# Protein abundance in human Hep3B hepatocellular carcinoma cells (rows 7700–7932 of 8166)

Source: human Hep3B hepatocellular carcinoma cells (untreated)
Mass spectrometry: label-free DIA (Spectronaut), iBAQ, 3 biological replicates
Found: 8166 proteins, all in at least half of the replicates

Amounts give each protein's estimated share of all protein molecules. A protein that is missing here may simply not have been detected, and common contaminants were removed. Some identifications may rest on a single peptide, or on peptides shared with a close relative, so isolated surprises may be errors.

| symbol | abundance (ppm) | detected in |
| --- | --- | --- |
| ZNF581 | 0.23 | 2/3 |
| OR4Q2 | 0.23 | 3/3 |
| CEP20 | 0.23 | 2/3 |
| MBTPS1 | 0.23 | 3/3 |
| SINHCAF | 0.23 | 3/3 |
| ADCY10 | 0.23 | 3/3 |
| CRYBG2 | 0.23 | 2/3 |
| LRRK2 | 0.23 | 3/3 |
| CENPI | 0.23 | 3/3 |
| LRRC28 | 0.23 | 3/3 |
| PSMA8 | 0.23 | 3/3 |
| RTN4RL2 | 0.23 | 2/3 |
| CYLD | 0.23 | 2/3 |
| DNAJC12 | 0.23 | 3/3 |
| CD163L1 | 0.22 | 3/3 |
| WRAP73 | 0.22 | 3/3 |
| ADAT1 | 0.22 | 3/3 |
| RNF168 | 0.22 | 3/3 |
| DPH7 | 0.22 | 2/3 |
| RYR3 | 0.22 | 2/3 |
| HPSE | 0.22 | 2/3 |
| PIBF1 | 0.22 | 3/3 |
| TBC1D1 | 0.22 | 3/3 |
| KLHL5 | 0.22 | 3/3 |
| RHBDF1 | 0.22 | 3/3 |
| BRF1 | 0.22 | 2/3 |
| TEX15 | 0.22 | 3/3 |
| PLCD1 | 0.22 | 2/3 |
| ZMYM1 | 0.22 | 3/3 |
| POMGNT1 | 0.22 | 3/3 |
| FAM171A1 | 0.21 | 3/3 |
| ARHGEF39 | 0.21 | 2/3 |
| ASXL2 | 0.21 | 3/3 |
| FBN1 | 0.21 | 3/3 |
| SLC2A4 | 0.21 | 3/3 |
| WASHC2C | 0.21 | 3/3 |
| CDK19 | 0.21 | 3/3 |
| TRDMT1 | 0.21 | 2/3 |
| TUBGCP5 | 0.21 | 3/3 |
| CDH23 | 0.21 | 3/3 |
| TNFAIP1 | 0.21 | 3/3 |
| STN1 | 0.21 | 2/3 |
| ZNF669 | 0.21 | 3/3 |
| SMPD2 | 0.21 | 3/3 |
| SLC12A6 | 0.21 | 3/3 |
| BNIP2 | 0.2 | 2/3 |
| DHRSX | 0.2 | 3/3 |
| NCAM1 | 0.2 | 2/3 |
| TXNDC16 | 0.2 | 3/3 |
| GIGYF1 | 0.2 | 3/3 |
| PAN2 | 0.2 | 3/3 |
| SLC2A2 | 0.2 | 2/3 |
| GTF2H2C | 0.2 | 2/3 |
| ZNF131 | 0.2 | 3/3 |
| OSBPL6 | 0.2 | 3/3 |
| ZFHX3 | 0.2 | 3/3 |
| TAGAP | 0.2 | 2/3 |
| TKTL2 | 0.2 | 2/3 |
| KIF27 | 0.2 | 3/3 |
| EIF2AK1 | 0.2 | 3/3 |
| ITM2B | 0.19 | 2/3 |
| RIC1 | 0.19 | 3/3 |
| ESRRG | 0.19 | 3/3 |
| ABCC10 | 0.19 | 3/3 |
| KIF16B | 0.19 | 3/3 |
| SHROOM3 | 0.19 | 3/3 |
| LZTS3 | 0.19 | 3/3 |
| ZNF225 | 0.19 | 3/3 |
| STARD3 | 0.19 | 3/3 |
| GPANK1 | 0.19 | 3/3 |
| CCDC14 | 0.19 | 3/3 |
| BTK | 0.19 | 2/3 |
| DOCK11 | 0.19 | 3/3 |
| LHCGR | 0.19 | 2/3 |
| RRAD | 0.19 | 3/3 |
| SALL1 | 0.19 | 3/3 |
| TAS2R1 | 0.19 | 2/3 |
| THEMIS2 | 0.18 | 3/3 |
| TRIM2 | 0.18 | 2/3 |
| TUBAL3 | 0.18 | 2/3 |
| TSTD2 | 0.18 | 3/3 |
| AGO4 | 0.18 | 2/3 |
| UBTD2 | 0.18 | 3/3 |
| SACS | 0.18 | 2/3 |
| PANK1 | 0.18 | 3/3 |
| ZBTB40 | 0.18 | 2/3 |
| INO80B | 0.18 | 2/3 |
| GAS2L3 | 0.18 | 3/3 |
| LMF1 | 0.18 | 3/3 |
| UBN1 | 0.18 | 3/3 |
| SMURF2 | 0.18 | 3/3 |
| RC3H2 | 0.18 | 3/3 |
| AADAT | 0.18 | 2/3 |
| RBFA | 0.18 | 2/3 |
| FAAP100 | 0.18 | 2/3 |
| PLEKHG1 | 0.17 | 3/3 |
| ITPRIP | 0.17 | 3/3 |
| LRP10 | 0.17 | 3/3 |
| ANKIB1 | 0.17 | 3/3 |
| TTC31 | 0.17 | 2/3 |
| SLC15A1 | 0.17 | 2/3 |
| SLC7A10 | 0.17 | 3/3 |
| SNTA1 | 0.17 | 2/3 |
| SLC35F6 | 0.17 | 3/3 |
| SLC5A3 | 0.17 | 2/3 |
| NPW | 0.17 | 3/3 |
| HMBOX1 | 0.17 | 3/3 |
| USP43 | 0.17 | 3/3 |
| COL4A1 | 0.17 | 3/3 |
| DNAAF2 | 0.17 | 3/3 |
| BMP1 | 0.17 | 3/3 |
| NPHP4 | 0.16 | 2/3 |
| RAB3A | 0.16 | 3/3 |
| ITPR1 | 0.16 | 3/3 |
| ZNF320 | 0.16 | 3/3 |
| MATN2 | 0.16 | 3/3 |
| METAP1D | 0.16 | 3/3 |
| ADPRH | 0.16 | 3/3 |
| PTPN18 | 0.16 | 3/3 |
| TNR | 0.16 | 2/3 |
| WDFY2 | 0.16 | 2/3 |
| GNA14 | 0.16 | 3/3 |
| ENGASE | 0.16 | 3/3 |
| NFATC3 | 0.16 | 3/3 |
| ITGB3 | 0.16 | 2/3 |
| FAM210B | 0.15 | 3/3 |
| HACE1 | 0.15 | 3/3 |
| TNFRSF21 | 0.15 | 2/3 |
| SCAPER | 0.15 | 3/3 |
| AKT3 | 0.15 | 3/3 |
| BTN2A2 | 0.15 | 2/3 |
| SIAE | 0.15 | 3/3 |
| AOX1 | 0.15 | 3/3 |
| TRAF3 | 0.15 | 2/3 |
| NECTIN1 | 0.15 | 2/3 |
| RNFT1 | 0.15 | 2/3 |
| NUAK2 | 0.15 | 3/3 |
| JCAD | 0.15 | 2/3 |
| AGTPBP1 | 0.15 | 3/3 |
| GUCY2C | 0.15 | 3/3 |
| ZMAT3 | 0.15 | 3/3 |
| RAB30 | 0.15 | 2/3 |
| ZBED4 | 0.14 | 3/3 |
| WWC3 | 0.14 | 2/3 |
| TRIM38 | 0.14 | 2/3 |
| CD40 | 0.14 | 2/3 |
| FBN2 | 0.14 | 3/3 |
| BCLAF3 | 0.14 | 2/3 |
| CNNM2 | 0.14 | 3/3 |
| ZNF791 | 0.14 | 3/3 |
| FBH1 | 0.14 | 2/3 |
| WDR35 | 0.14 | 3/3 |
| TBC1D8 | 0.14 | 3/3 |
| SYTL1 | 0.14 | 3/3 |
| SORCS3 | 0.14 | 2/3 |
| ERCC8 | 0.13 | 3/3 |
| LAMA4 | 0.13 | 2/3 |
| CD109 | 0.13 | 2/3 |
| BHMT | 0.13 | 2/3 |
| SETD1B | 0.13 | 3/3 |
| TINAGL1 | 0.13 | 2/3 |
| DENND4B | 0.13 | 3/3 |
| RHOBTB3 | 0.13 | 2/3 |
| PIP5K1C | 0.13 | 2/3 |
| GNPTAB | 0.13 | 3/3 |
| FHIP2B | 0.13 | 2/3 |
| CITED2 | 0.13 | 2/3 |
| INPP5B | 0.13 | 2/3 |
| ZNF710 | 0.13 | 2/3 |
| PCSK9 | 0.13 | 2/3 |
| ATCAY | 0.13 | 2/3 |
| LIME1 | 0.13 | 2/3 |
| USP42 | 0.13 | 3/3 |
| MAP3K21 | 0.13 | 2/3 |
| CLCN6 | 0.13 | 3/3 |
| TTN | 0.13 | 3/3 |
| CNNM1 | 0.13 | 3/3 |
| ADCY2 | 0.13 | 3/3 |
| GMEB1 | 0.12 | 2/3 |
| SPOPL | 0.12 | 2/3 |
| FANCG | 0.12 | 3/3 |
| FANCA | 0.12 | 3/3 |
| WNK4 | 0.12 | 3/3 |
| SLC25A21 | 0.12 | 2/3 |
| ZNF696 | 0.12 | 3/3 |
| THAP4 | 0.12 | 3/3 |
| PLXNA2 | 0.12 | 3/3 |
| BDP1 | 0.12 | 2/3 |
| MAP3K1 | 0.12 | 3/3 |
| MAP3K3 | 0.12 | 3/3 |
| ZFP62 | 0.12 | 2/3 |
| BLTP2 | 0.12 | 3/3 |
| RLF | 0.12 | 3/3 |
| ARHGAP32 | 0.12 | 3/3 |
| NEIL2 | 0.12 | 2/3 |
| PLEKHM1 | 0.12 | 3/3 |
| CCHCR1 | 0.11 | 3/3 |
| MNT | 0.11 | 2/3 |
| P2RX4 | 0.11 | 2/3 |
| SP2 | 0.11 | 3/3 |
| CHD6 | 0.11 | 3/3 |
| MATK | 0.11 | 2/3 |
| LAMA2 | 0.11 | 3/3 |
| SYDE1 | 0.11 | 3/3 |
| STC2 | 0.11 | 2/3 |
| AKNA | 0.11 | 3/3 |
| ARMC9 | 0.11 | 2/3 |
| SCAP | 0.11 | 3/3 |
| FAM234B | 0.11 | 3/3 |
| METTL18 | 0.11 | 2/3 |
| TECPR1 | 0.11 | 3/3 |
| NFIL3 | 0.11 | 3/3 |
| METTL25 | 0.11 | 3/3 |
| NYNRIN | 0.11 | 3/3 |
| ADNP2 | 0.11 | 3/3 |
| SEMA3E | 0.11 | 3/3 |
| PHYKPL | 0.11 | 3/3 |
| SCML4 | 0.1 | 2/3 |
| MYO10 | 0.1 | 2/3 |
| POC5 | 0.1 | 3/3 |
| SDCCAG8 | 0.1 | 3/3 |
| SYN3 | 0.1 | 3/3 |
| SLFN5 | 0.1 | 2/3 |
| COMP | 0.1 | 3/3 |
| ALPP | 0.1 | 2/3 |
| CYP2C8 | 0.1 | 2/3 |
| PCDHA2 | 0.1 | 3/3 |
| MON1A | 0.1 | 3/3 |
| MYPN | 0.1 | 2/3 |
| TENM1 | 0.1 | 2/3 |
| CELSR1 | 0.1 | 3/3 |
| OGFOD2 | 0.1 | 2/3 |
| PRSS12 | 0.099 | 3/3 |